== MAEA, Macrophage erythroblast attacher, Chlorocebus sabaeus ==

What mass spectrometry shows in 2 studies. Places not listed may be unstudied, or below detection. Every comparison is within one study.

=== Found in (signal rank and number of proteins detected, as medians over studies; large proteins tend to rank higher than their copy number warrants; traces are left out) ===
• Vero E6 cells (Chlorocebus sabaeus with Severe acute respiratory syndrome coronavirus 2) | no. 3600 of 6100 (1 study)
• COS-7 cells | no. 4300 of 7900 (1 study)
• Vero E6 cells | no. 4000 of 6100 (1 study)